## Haloferax volcanii pdxS (pyridoxal 5'-phosphate synthase subunit PdxS) [HVO_2336]

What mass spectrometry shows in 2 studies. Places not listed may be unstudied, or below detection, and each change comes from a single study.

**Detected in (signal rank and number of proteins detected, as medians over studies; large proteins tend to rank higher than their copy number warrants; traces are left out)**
cultured cells — #250 of 2200 (1 study)

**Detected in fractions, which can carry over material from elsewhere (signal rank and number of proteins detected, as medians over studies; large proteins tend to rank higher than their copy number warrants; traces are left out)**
cultured cells, soluble fraction — #210 of 2200 (1 study)
cultured cells, membranes — #430 of 2200 (1 study)